Intracellular proteinase inhibitor (ipi), Bacillus subtilis

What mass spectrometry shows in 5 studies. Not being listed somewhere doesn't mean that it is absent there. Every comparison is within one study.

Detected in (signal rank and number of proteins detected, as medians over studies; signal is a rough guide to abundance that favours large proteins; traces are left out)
• spores and germinating cells [no. 370 of 1500 (1 study)]
• spores [no. 910 of 1500 (2 studies, 880 to 950)]
• pellicle biofilm [no. 1700 of 2500 (1 study)]

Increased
• Bacillus subtilis PY79 cells with stop codons in rsbRA and rsbS and deletion of other stressosome components; 3% ethanol (60 min) vs untreated, in rsbRA/rsbS stop-codon strain: quantified only in Stop ethanol (n=3)
• pellicle biofilm of Bacillus subtilis NCIB 3610; 32 h vs 8 h of biofilm growth: 1.7× (n=3)